**Proteins in the postsynaptic density fraction of the common marmoset (Callithrix jacchus) neocortex, pooled across postnatal ages [1-376 of 4139]**

Excitatory synapses carry a postsynaptic density, a protein-rich structure that holds glutamate receptors in place and organises their signalling. This sample comes from marmoset neocortex collected between birth and two years of age. A PSD-enriched pellet was prepared by differential centrifugation followed by Triton X-100 extraction. All ages are combined, and ranking is by spectral counts, which tend to favour long proteins.

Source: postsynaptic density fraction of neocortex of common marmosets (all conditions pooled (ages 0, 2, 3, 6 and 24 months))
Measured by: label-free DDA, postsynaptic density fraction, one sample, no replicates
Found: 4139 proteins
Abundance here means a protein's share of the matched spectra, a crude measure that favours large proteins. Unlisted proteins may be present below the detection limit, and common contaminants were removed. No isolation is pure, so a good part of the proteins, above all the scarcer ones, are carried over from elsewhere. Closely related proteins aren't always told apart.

spectrin alpha chain, non-erythrocytic 1 isoform 2 (gi532292072): 1.3%; actin, cytoplasmic 1-like (gi296210094): 1.1%; spectrin beta chain, non-erythrocytic 1 isoform X1 (gi1060952217): 1%; cytoplasmic dynein 1 heavy chain 1 (gi532446661): 0.72%; ankyrin-2 isoform 1 (gi532523508): 0.72%; LOW QUALITY PROTEIN: plectin (gi1060955933): 0.65%; myelin basic protein (gi1060949316): 0.63%; LOW QUALITY PROTEIN: protein bassoon (gi1060954285): 0.59%; tubulin beta-4A chain (gi1060972304): 0.58%; LOW QUALITY PROTEIN: microtubule-associated protein 1B (gi296194378): 0.53%; clathrin heavy chain 1 isoform X1 (gi675659214): 0.51%.
myosin-10 isoform X4 (gi1060994915): 0.51%; LOW QUALITY PROTEIN: protein piccolo (gi390466812): 0.47%; hexokinase-1 isoform HKI (gi532447223): 0.45%; 2',3'-cyclic-nucleotide 3'-phosphodiesterase (gi532437489): 0.45%; tubulin alpha-1A chain (gi296211574): 0.45%; microtubule-actin cross-linking factor 1 isoform a (gi532349499): 0.4%; microtubule-associated protein 2 isoform 1 (gi532284634): 0.39%; spectrin beta chain, non-erythrocytic 2 isoform X2 (gi675702965): 0.37%; unconventional myosin-Va isoform 2 (gi532513158): 0.36%; voltage-dependent anion-selective channel protein 1 (gi1060964201): 0.35%; microtubule-associated protein 1A (gi532438497): 0.34%.
LOW QUALITY PROTEIN: calcium/calmodulin-dependent protein kinase type II subunit alpha (gi1060963561): 0.32%; ADP/ATP translocase 2 (gi296236267): 0.31%; dynamin-1 isoform X1 (gi1060935888): 0.3%; ras/Rap GTPase-activating protein SynGAP (gi675652173): 0.28%; LOW QUALITY PROTEIN: synapsin-1 (gi390479710): 0.28%; sodium/potassium-transporting ATPase subunit alpha-1 (gi296208963): 0.28%; contactin-1 isoform 1 precursor (gi532517813): 0.28%; myosin-9 (gi1060937228): 0.27%; nesprin-1 isoform X7 (gi675654870): 0.27%; voltage-dependent anion-selective channel protein 2 isoform X1 (gi296220295): 0.27%; NADH-ubiquinone oxidoreductase 75 kDa subunit, mitochondrial isoform X1 (gi675665262): 0.26%.
1-phosphatidylinositol 4,5-bisphosphate phosphodiesterase beta-1 (gi1060992206): 0.26%; ankyrin-3 isoform 1 (gi532519378): 0.25%; alpha-internexin (gi296221128): 0.25%; brain acid soluble protein 1 (gi1060966133): 0.24%; SRC kinase signaling inhibitor 1 isoform X4 (gi1060998242): 0.24%; dynamin-like 120 kDa protein, mitochondrial isoform 7 (gi532450051): 0.24%; septin-7 isoform X1 (gi296209060): 0.24%; AP-2 complex subunit beta isoform X1 (gi675659488): 0.24%; guanine nucleotide-binding protein G(I)/G(S)/G(T) subunit beta-1 (gi1061009740): 0.23%; unconventional myosin-XVIIIa isoform a (gi532218959): 0.23%; creatine kinase U-type, mitochondrial (gi675686640): 0.23%.
alpha-actinin-1 (gi1060939949): 0.23%; AP-2 complex subunit alpha-1 isoform 2 (gi532215209): 0.23%; voltage-dependent anion-selective channel protein 3 isoform X1 (gi1060950304): 0.22%; mitochondrial inner membrane protein isoform 3 (gi532444143): 0.21%; neurofilament medium polypeptide isoform X1 (gi1060949795): 0.21%; cytochrome b-c1 complex subunit 1, mitochondrial isoform X1 (gi1060954212): 0.21%; heat shock cognate 71 kDa protein isoform X1 (gi675694793): 0.21%; guanine nucleotide-binding protein G(o) subunit alpha (gi296231109): 0.2%; LOW QUALITY PROTEIN: dystonin (gi675653092): 0.2%; dmX-like protein 2 isoform X2 (gi296214014): 0.2%; cytoplasmic FMR1-interacting protein 2 (gi532522516): 0.19%.
microtubule-associated protein 6 (gi675696856): 0.19%; neurofilament light polypeptide (gi296221730): 0.19%; band 4.1-like protein 3 isoform X3 (gi1060950523): 0.18%; glial fibrillary acidic protein isoform 1 (gi532504008): 0.18%; SH3 and multiple ankyrin repeat domains protein 2 (gi1060944868): 0.17%; IQ motif and SEC7 domain-containing protein 2 isoform 1 (gi532518556): 0.17%; CLIP-associating protein 2 (gi1060958627): 0.17%; 2-oxoglutarate dehydrogenase, mitochondrial isoform X2 (gi675672393): 0.17%; voltage-dependent calcium channel subunit alpha-2/delta-1 precursor (gi532521562): 0.17%; G protein-regulated inducer of neurite outgrowth 1 (gi532515392): 0.16%; catenin alpha-2 isoform 1 (gi532516954): 0.16%.
syntaxin-binding protein 1 isoform X2 (gi296190870): 0.16%; calcium/calmodulin-dependent protein kinase type II subunit gamma isoform X1 (gi1060946773): 0.16%; ERC protein 2 (gi532520494): 0.16%; talin-2 (gi532444971): 0.15%; LOW QUALITY PROTEIN: regulating synaptic membrane exocytosis protein 1 (gi1060986858): 0.15%; splicing factor, proline- and glutamine-rich (gi532444837): 0.15%; calcium-binding mitochondrial carrier protein Aralar1 isoform X1 (gi296204532): 0.15%; tenascin-R isoform X1 (gi1060959175): 0.15%; V-type proton ATPase catalytic subunit A (gi532508502): 0.15%; vesicle-fusing ATPase (gi532524258): 0.15%; catenin beta-1 (gi1060958789): 0.15%.
sodium/potassium-transporting ATPase subunit alpha-3 isoform X1 (gi675761661): 0.14%; cytoskeleton-associated protein 5 isoform a (gi532515286): 0.14%; spectrin beta chain, erythrocytic (gi1060939885): 0.14%; catenin delta-2 (gi532282726): 0.14%; myelin proteolipid protein isoform X1 (gi296236083): 0.14%; disks large homolog 2 isoform X11 (gi675696422): 0.14%; LOW QUALITY PROTEIN: leucine-rich repeat-containing protein 7 (gi1061011971): 0.14%; nck-associated protein 1 isoform 2 (gi532523478): 0.14%; dihydropyrimidinase-related protein 2 (gi675713556): 0.14%; synaptosomal-associated protein 25 isoform X1 (gi296200179): 0.14%; drebrin isoform a (gi532519572): 0.14%.
tenascin isoform X1 (gi296190669): 0.14%; intersectin-1 isoform ITSN-l (gi532346167): 0.14%; LOW QUALITY PROTEIN: band 4.1-like protein 1 (gi1060991159): 0.14%; trifunctional enzyme subunit alpha, mitochondrial (gi296224331): 0.14%; LOW QUALITY PROTEIN: spectrin beta chain, non-erythrocytic 4 (gi1060971227): 0.14%; V-type proton ATPase 116 kDa subunit a isoform X7 (gi675660928): 0.14%; brain-specific angiogenesis inhibitor 1-associated protein 2 isoform 4 (gi532340163): 0.13%; neuromodulin (gi390475484): 0.13%; LOW QUALITY PROTEIN: SH3 and multiple ankyrin repeat domains protein 1 (gi1060976617): 0.13%; ATP synthase subunit alpha, mitochondrial (gi675716768): 0.13%; beta-adducin (gi296223606): 0.13%.
LOW QUALITY PROTEIN: disks large homolog 4 (gi1060995254): 0.13%; cytochrome b-c1 complex subunit 2, mitochondrial isoform X1 (gi296219728): 0.13%; LOW QUALITY PROTEIN: serine/threonine-protein kinase MRCK beta (gi1060940691): 0.13%; septin-5 isoform 1 (gi532518720): 0.13%; alpha-actinin-2 (gi675750393): 0.13%; glycerol-3-phosphate dehydrogenase, mitochondrial precursor (gi532443013): 0.13%; F-actin-capping protein subunit beta isoform X4 (gi675668401): 0.13%; NADH dehydrogenase [ubiquinone] flavoprotein 1, mitochondrial isoform X1 (gi296218952): 0.13%; rho guanine nucleotide exchange factor 2 isoform 1 (gi532337435): 0.13%; heterogeneous nuclear ribonucleoproteins A2/B1 isoform X1 (gi675672750): 0.13%; neural cell adhesion molecule 1 (gi1060941385): 0.13%.
protein kinase C and casein kinase substrate in neurons protein 1 (gi296197946): 0.13%; heterogeneous nuclear ribonucleoprotein K isoform X1 (gi675637288): 0.13%; AP-2 complex subunit mu isoform X1 (gi296224700): 0.13%; NAD(P) transhydrogenase, mitochondrial (gi296194659): 0.13%; SH3 and multiple ankyrin repeat domains protein 3 (gi391852756): 0.12%; NADH dehydrogenase [ubiquinone] iron-sulfur protein 2, mitochondrial (gi296229450): 0.12%; tubulin beta chain (gi532452937): 0.12%; calcium/calmodulin-dependent protein kinase type II subunit beta isoform 2 (gi532452073): 0.12%; septin-8 isoform X3 (gi1060964235): 0.12%; synaptotagmin-1 isoform X1 (gi390467977): 0.12%; dynactin subunit 1 isoform X1 (gi296223516): 0.12%.
WD repeat-containing protein 7 isoform 1 (gi532446003): 0.12%; 14-3-3 protein epsilon isoform X1 (gi296201052): 0.12%; myelin-oligodendrocyte glycoprotein isoform 1 precursor (gi380848769): 0.12%; SLIT-ROBO Rho GTPase-activating protein 3 isoform b (gi532513710): 0.12%; V-type proton ATPase subunit B, brain isoform (gi675714064): 0.12%; vimentin (gi296206226): 0.12%; glutamate receptor 2 isoform 2 precursor (gi532288122): 0.11%; septin-2 isoform X1 (gi675666542): 0.11%; calmodulin (gi1060974884): 0.11%; AP2-associated protein kinase 1 (gi532516114): 0.11%; actin, cytoplasmic 2-like (gi296223709): 0.11%.
sorbin and SH3 domain-containing protein 2 isoform X3 (gi675646789): 0.11%; ATPase family AAA domain-containing protein 3A isoform 2 (gi532518576): 0.11%; mitochondrial import receptor subunit TOM70 (gi296226401): 0.11%; plasma membrane calcium-transporting ATPase 2 isoform 1 (gi532524566): 0.11%; septin-11 isoform X2 (gi1060981074): 0.11%; receptor-type tyrosine-protein phosphatase delta isoform 1 precursor (gi532348905): 0.11%; protein unc-13 homolog A (gi1060973926): 0.11%; synaptopodin isoform X2 (gi675643728): 0.11%; rabphilin-3A isoform 1 (gi532512390): 0.11%; ryanodine receptor 2 (gi1060961953): 0.11%; epidermal growth factor receptor substrate 15-like 1 isoform X2 (gi675758821): 0.11%.
septin-9 isoform b (gi532273108): 0.11%; myosin-14 isoform 2 (gi532346675): 0.11%; alpha-adducin isoform X5 (gi675650424): 0.11%; caskin-1, partial (gi675705006): 0.11%; neuronal growth regulator 1 isoform X1 (gi296208258): 0.11%; transgelin-3 (gi1060955676): 0.11%; LOW QUALITY PROTEIN: glutamate receptor ionotropic, NMDA 2B (gi390467285): 0.11%; LOW QUALITY PROTEIN: triple functional domain protein (gi1060962330): 0.11%; paralemmin-1 isoform 1 (gi532199877): 0.1%; neurabin-2 isoform X1 (gi675660313): 0.1%; staphylococcal nuclease domain-containing protein 1 (gi390467193): 0.1%.
stress-70 protein, mitochondrial (gi296192860): 0.1%; kinesin-like protein KIF2A isoform X1 (gi296194502): 0.1%; pyruvate dehydrogenase E1 component subunit beta, mitochondrial (gi675729039): 0.1%; FERM, RhoGEF and pleckstrin domain-containing protein 1 isoform X1 (gi1060933163): 0.1%; kinectin isoform a (gi532452481): 0.1%; AP-2 complex subunit alpha-2 isoform 2 (gi532291188): 0.1%; CAP-Gly domain-containing linker protein 2 isoform 1 (gi532343209): 0.1%; tubulin beta-4B chain (gi532218347): 0.1%; prohibitin-2 (gi296211243): 0.1%; LIM domain only protein 7 isoform 2 (gi532516510): 0.1%; neurofascin isoform X1 (gi675749019): 0.1%.
serine/threonine-protein phosphatase 2A 65 kDa regulatory subunit A alpha isoform (gi296234514): 0.1%; serine/threonine-protein kinase DCLK1 (gi1061000867): 0.1%; ATP-dependent RNA helicase A isoform X1 (gi296229583): 0.1%; LOW QUALITY PROTEIN: ATP synthase subunit beta, mitochondrial (gi1061018738): 0.1%; contactin-associated protein 1 precursor (gi532524094): 0.1%; alpha-actinin-4 (gi532512896): 0.099%; dihydrolipoyl dehydrogenase, mitochondrial isoform X1 (gi296209967): 0.099%; LOW QUALITY PROTEIN: synapsin-2 (gi1060955115): 0.099%; afadin isoform X5 (gi1060989607): 0.098%; coronin-1A (gi675707185): 0.098%; protein kinase C gamma type (gi675763884): 0.098%.
sickle tail protein homolog isoform X1 (gi1061009225): 0.098%; heterogeneous nuclear ribonucleoprotein M isoform X1 (gi675757367): 0.098%; pyruvate dehydrogenase E1 component subunit alpha, somatic form, mitochondrial (gi1061020067): 0.097%; matrin-3 isoform X1 (gi1060962144): 0.097%; NADH dehydrogenase [ubiquinone] 1 alpha subcomplex subunit 9, mitochondrial (gi675677370): 0.096%; dynamin-3 isoform X3 (gi296229794): 0.096%; T-complex protein 1 subunit beta isoform X1 (gi296212344): 0.096%; disks large homolog 3 isoform a (gi532333879): 0.095%; LOW QUALITY PROTEIN: glutamate receptor ionotropic, NMDA 1 (gi390458555): 0.095%; prohibitin (gi1060998022): 0.095%; serine/threonine-protein kinase TAO1 isoform 1 (gi532510456): 0.095%.
limbic system-associated membrane protein isoform X1 (gi390475482): 0.094%; sodium/potassium-transporting ATPase subunit alpha-2 (gi1060960563): 0.094%; neuronal-specific septin-3 (gi1060931802): 0.094%; kinesin heavy chain (gi675664329): 0.093%; phosphate carrier protein, mitochondrial isoform X2 (gi675682353): 0.093%; mitochondrial carrier homolog 1 isoform X2 (gi296198039): 0.093%; LOW QUALITY PROTEIN: tubulin beta-3 chain-like (gi675753928): 0.093%; LOW QUALITY PROTEIN: citron Rho-interacting kinase (gi1061018783): 0.093%; PH and SEC7 domain-containing protein 3 isoform X1 (gi1060949961): 0.093%; LIM and calponin homology domains-containing protein 1 isoform a (gi532452181): 0.093%; 2-oxoglutarate dehydrogenase-like, mitochondrial isoform a (gi532214265): 0.093%.
unconventional myosin-Id isoform X1 (gi675659568): 0.093%; non-POU domain-containing octamer-binding protein (gi675767727): 0.092%; probable G-protein coupled receptor 158 (gi296206317): 0.092%; CLIP-associating protein 1 isoform 1 (gi532281672): 0.091%; tight junction protein ZO-1 isoform a (gi532215947): 0.091%; rho GTPase-activating protein 32 (gi1060944749): 0.091%; neurabin-1 isoform 4 (gi532342685): 0.091%; gephyrin isoform X15 (gi1060941097): 0.091%; heterogeneous nuclear ribonucleoprotein A1 isoform a (gi532345905): 0.091%; glyceraldehyde-3-phosphate dehydrogenase (gi296228277): 0.09%; T-complex protein 1 subunit theta isoform X3 (gi1060969642): 0.09%.
NADH dehydrogenase [ubiquinone] 1 alpha subcomplex subunit 10, mitochondrial precursor (gi532208001): 0.09%; actin-binding LIM protein 1 isoform X6 (gi1060948034): 0.089%; liprin-alpha-2 isoform X1 (gi675681680): 0.089%; TRAF2 and NCK-interacting protein kinase (gi675737555): 0.089%; homer protein homolog 1 (gi296194253): 0.089%; LOW QUALITY PROTEIN: protein TANC2 (gi1060996063): 0.088%; T-complex protein 1 subunit gamma isoform X1 (gi296229176): 0.088%; receptor-type tyrosine-protein phosphatase zeta isoform 1 precursor (gi532283714): 0.088%; SH3-containing GRB2-like protein 3-interacting protein 1 isoform X2 (gi675670604): 0.088%; phosphatidylinositol 4-kinase alpha (gi675640589): 0.088%; actin, aortic smooth muscle (gi675709781): 0.088%.
sorting and assembly machinery component 50 homolog (gi532444537): 0.087%; liprin-alpha-3 isoform X1 (gi296234321): 0.087%; neuron navigator 1 isoform 1 (gi532276980): 0.087%; band 4.1-like protein 2 isoform X1 (gi675654311): 0.087%; growth arrest-specific protein 7 isoform X1 (gi675658116): 0.087%; T-complex protein 1 subunit epsilon (gi296194937): 0.087%; lamin-B1 (gi296193836): 0.086%; elongation factor Tu, mitochondrial isoform X1 (gi296219856): 0.086%; tropomodulin-2 (gi1060938685): 0.085%; fructose-bisphosphate aldolase A isoform X2 (gi1060946290): 0.085%; trifunctional enzyme subunit beta, mitochondrial (gi675723886): 0.085%.
signal-induced proliferation-associated 1-like protein 1 isoform X1 (gi1060940019): 0.085%; IQ motif and SEC7 domain-containing protein 1 (gi675730487): 0.085%; sorbin and SH3 domain-containing protein 1 isoform X12 (gi1060947421): 0.085%; microtubule-associated protein 4 isoform X2 (gi1060954170): 0.085%; T-complex protein 1 subunit eta isoform X1 (gi296223552): 0.085%; semaphorin 7A (gi545561432): 0.085%; LOW QUALITY PROTEIN: unconventional myosin-VI (gi675653306): 0.084%; centrosomal protein of 170 kDa isoform X1 (gi1060961839): 0.084%; elongation factor 1-alpha 1 (gi675671819): 0.083%; huntingtin-interacting protein 1 isoform 1 (gi532209105): 0.083%; lamin-B2 (gi532338430): 0.082%.
dedicator of cytokinesis protein 9 isoform X3 (gi675635922): 0.082%; kalirin isoform 1 (gi532289440): 0.082%; catenin delta-1 (gi1060943655): 0.082%; ATP-dependent RNA helicase DDX1 (gi296224457): 0.082%; heat shock 70 kDa protein 12A isoform X1 (gi675711862): 0.082%; calcium/calmodulin-dependent protein kinase type II subunit delta isoform X25 (gi1060979671): 0.081%; mitochondrial 2-oxoglutarate/malate carrier protein isoform X2 (gi296202300): 0.081%; disks large-associated protein 1 isoform 1 (gi532287858): 0.081%; ezrin (gi532448065): 0.08%; guanine nucleotide-binding protein G(i) subunit alpha-1 isoform X1 (gi296209836): 0.08%; cytochrome c oxidase subunit 4 isoform 1, mitochondrial (gi675753462): 0.08%.
sarcoplasmic/endoplasmic reticulum calcium ATPase 2 isoform b (gi532447777): 0.08%; mitochondrial glutamate carrier 1 (gi532520052): 0.08%; cGMP-dependent 3',5'-cyclic phosphodiesterase isoform PDE2A2 precursor (gi532344335): 0.08%; ATP-dependent RNA helicase DDX3X isoform X1 (gi390479673): 0.08%; gamma-adducin isoform X3 (gi1060947891): 0.079%; reticulon-4 isoform A (gi532524114): 0.079%; exocyst complex component 4 isoform X1 (gi296210590): 0.079%; T-complex protein 1 subunit alpha (gi296199555): 0.079%; 60S ribosomal protein L3 (gi296236921): 0.078%; NADH dehydrogenase [ubiquinone] 1 alpha subcomplex subunit 7 (gi675757345): 0.078%; heat shock 70 kDa protein 1A isoform X2 (gi1060985082): 0.077%.
heterogeneous nuclear ribonucleoprotein U isoform a (gi532287088): 0.077%; 60S ribosomal protein L5 isoform X1 (gi296208534): 0.077%; clathrin coat assembly protein AP180 isoform a (gi532348863): 0.076%; syntaphilin (gi1060991802): 0.076%; connector enhancer of kinase suppressor of ras 2 (gi1061019675): 0.076%; myotubularin-related protein 5 (gi532514200): 0.076%; arf-GAP with GTPase, ANK repeat and PH domain-containing protein 2 isoform X1 (gi296212168): 0.076%; dihydrolipoyllysine-residue acetyltransferase component of pyruvate dehydrogenase complex, mitochondrial (gi1060941356): 0.076%; putative tyrosine-protein phosphatase auxilin isoform 1 (gi532345093): 0.076%; eukaryotic translation initiation factor 3 subunit A (gi296221330): 0.076%; 60 kDa heat shock protein, mitochondrial (gi675664919): 0.075%.
LOW QUALITY PROTEIN: flotillin-1 (gi390461368): 0.075%; putative ATP-dependent RNA helicase DHX30 isoform X1 (gi675727234): 0.075%; peripheral plasma membrane protein CASK isoform X3 (gi675766400): 0.075%; dnaJ homolog subfamily C member 11 (gi296206602): 0.075%; 78 kDa glucose-regulated protein (gi675639373): 0.074%; myosin phosphatase Rho-interacting protein isoform X1 (gi675772390): 0.074%; LOW QUALITY PROTEIN: probable E3 ubiquitin-protein ligase HECTD4 (gi675683637): 0.074%; eukaryotic translation elongation factor 2 (gi117949938): 0.074%; synaptojanin-1 isoform X13 (gi1060969465): 0.073%; leucine-rich PPR motif-containing protein, mitochondrial precursor (gi532438335): 0.073%; cytochrome c oxidase subunit 5B, mitochondrial (gi675645705): 0.073%.
syntaxin-1B (gi296220012): 0.073%; immunoglobulin superfamily member 8 precursor (gi532516102): 0.073%; V-type proton ATPase subunit E 1 isoform a (gi532281318): 0.073%; 1-phosphatidylinositol 4,5-bisphosphate phosphodiesterase beta-4 isoform a (gi532276962): 0.073%; LOW QUALITY PROTEIN: versican core protein (gi296194181): 0.073%; cytoskeleton-associated protein 4 (gi532509114): 0.072%; disks large-associated protein 3 (gi1061010856): 0.072%; cytochrome c1, heme protein, mitochondrial (gi532516086): 0.071%; isocitrate dehydrogenase (gi532200161): 0.071%; probable ATP-dependent RNA helicase DDX17 isoform X1 (gi675641496): 0.071%; transitional endoplasmic reticulum ATPase (gi1060934952): 0.071%.
aconitate hydratase, mitochondrial (gi1060937427): 0.071%; formin-like protein 2 (gi532288616): 0.071%; nucleolin (gi1061007157): 0.071%; exocyst complex component 2 isoform X1 (gi296197543): 0.071%; LOW QUALITY PROTEIN: neuroblast differentiation-associated protein AHNAK-like (gi1060943855): 0.071%; 40S ribosomal protein S3 (gi390470016): 0.07%; plakophilin-4 isoform a (gi532331065): 0.07%; heat shock protein 105 kDa isoform X1 (gi296203664): 0.07%; 14-3-3 protein zeta/delta (gi1060957442): 0.07%; exocyst complex component 1 isoform X1 (gi675649454): 0.07%; tubulin alpha-4A chain (gi296205655): 0.07%.
brevican core protein isoform 1 precursor (gi532291164): 0.07%; rap guanine nucleotide exchange factor 4 isoform a (gi532515164): 0.069%; L1 cell adhesion molecule isoform 1 precursor (predicted) (gi167045807): 0.069%; neural cell adhesion molecule 2 (gi1060969353): 0.068%; AFG3-like protein 2 isoform X1 (gi296222181): 0.068%; succinate dehydrogenase [ubiquinone] flavoprotein subunit, mitochondrial (gi675646721): 0.068%; actin-binding LIM protein 2 isoform 1 (gi532452353): 0.068%; LOW QUALITY PROTEIN: heterogeneous nuclear ribonucleoprotein L (gi296233743): 0.068%; prickle-like protein 2 (gi1060954789): 0.068%; LOW QUALITY PROTEIN: ribosome-binding protein 1 (gi675656283): 0.068%; plasma membrane calcium-transporting ATPase 1 isoform X1 (gi675681918): 0.068%.
E3 ubiquitin-protein ligase MYCBP2 isoform X1 (gi675636379): 0.068%; neurofilament heavy polypeptide (gi1060932865): 0.068%; dihydrolipoyllysine-residue succinyltransferase component of 2-oxoglutarate dehydrogenase complex, mitochondrial (gi1061014828): 0.068%; LOW QUALITY PROTEIN: X-ray repair cross-complementing protein 6 (gi675775484): 0.067%; T-complex protein 1 subunit delta (gi296223756): 0.067%; flotillin-2 isoform X1 (gi675659742): 0.067%; serine/threonine-protein phosphatase 2B catalytic subunit alpha isoform (gi296195900): 0.067%; heterogeneous nuclear ribonucleoprotein R isoform X2 (gi675668576): 0.066%; ATP-binding cassette sub-family B member 8, mitochondrial isoform X1 (gi296210228): 0.066%; tRNA-splicing ligase RtcB homolog (gi675641205): 0.066%; calmodulin-regulated spectrin-associated protein 3 isoform X1 (gi675757196): 0.066%.
BTB/POZ domain-containing protein KCTD16 (gi675643520): 0.065%; SLIT-ROBO Rho GTPase-activating protein 2 isoform X1 (gi296230595): 0.065%; polyadenylate-binding protein 1 (gi532218439): 0.065%; neurexin 3 (gi1060940948): 0.065%; cytochrome c oxidase subunit 6C proprotein (gi532512400): 0.065%; uncharacterized protein C9orf172 homolog (gi675640140): 0.065%; caM kinase-like vesicle-associated protein isoform X2 (gi296225243): 0.064%; 60S ribosomal protein L4 (gi675685554): 0.064%; dematin (gi675713947): 0.064%; amphiphysin isoform 1 (gi532517896): 0.064%; serine/threonine-protein kinase MARK1 (gi532509886): 0.064%.
acylglycerol kinase, mitochondrial isoform X2 (gi296210459): 0.064%; adenomatous polyposis coli protein isoform X3 (gi1060964515): 0.064%; tubulin beta-4B chain (gi532218343): 0.064%; NACHT and WD repeat domain-containing protein 2 isoform X1 (gi296196740): 0.064%; GTPase KRas isoform b precursor (gi532519686): 0.064%; L-fucose kinase isoform X1 (gi1060967746): 0.064%; vesicle-associated membrane protein-associated protein A isoform 2 (gi532509233): 0.064%; sodium/potassium-transporting ATPase subunit beta-1 (gi296229852): 0.064%; sacsin (gi1061000445): 0.064%; neurofibromin isoform X5 (gi1060996983): 0.064%; TBC1 domain family member 10B isoform X1 (gi1060946357): 0.063%.
Golgi apparatus protein 1 (gi675752696): 0.063%; glutamate receptor ionotropic, NMDA 2A (gi390471279): 0.063%; uncharacterized protein LOC100406435 (gi1060983585): 0.063%; UPF0606 protein KIAA1549L homolog isoform X1 (gi1060943218): 0.062%; F-box only protein 41 (gi532513434): 0.062%; serine/threonine-protein kinase MARK2 (gi1060943939): 0.062%; ras-related C3 botulinum toxin substrate 1 (gi1060962852): 0.062%; disco-interacting protein 2 homolog B isoform X1 (gi1061016735): 0.062%; heterogeneous nuclear ribonucleoprotein A3 (gi532215783): 0.062%; AP-3 complex subunit beta-2 isoform X2 (gi296204176): 0.062%; exocyst complex component 7 isoform X4 (gi1060999365): 0.062%.
arf-GAP with SH3 domain, ANK repeat and PH domain-containing protein 1 isoform X1 (gi1060957136): 0.061%; NADH dehydrogenase [ubiquinone] iron-sulfur protein 3, mitochondrial isoform X1 (gi296218072): 0.061%; protein SCAI isoform X1 (gi675639363): 0.061%; LOW QUALITY PROTEIN: mitochondrial import receptor subunit TOM40 homolog (gi296234064): 0.061%; constitutive coactivator of PPAR-gamma-like protein 1 (gi675637083): 0.061%; amine oxidase [flavin-containing] B (gi296235312): 0.061%; neurotrimin (gi1060941902): 0.061%; peroxiredoxin-1 (gi1061011331): 0.061%; LOW QUALITY PROTEIN: gamma-aminobutyric acid type B receptor subunit 2 (gi1060932767): 0.06%; latrophilin-1 isoform 1 precursor (gi532518610): 0.06%; LOW QUALITY PROTEIN: protein shisa-7, partial (gi1060971400): 0.059%.
microtubule-associated protein tau (gi1060995948): 0.059%; cytochrome c (gi296230859): 0.059%.

Core postsynaptic signalling proteins such as CaMKII, SynGAP and SRC kinase signalling inhibitor 1 sit near the top, alongside the dendritic marker MAP2 and abundant spectrin and actin. Because the preparation is a quick detergent-insoluble fraction, it also carries myelin basic protein, CNPase, neurofilaments, mitochondrial proteins and the presynaptic scaffolds bassoon and piccolo.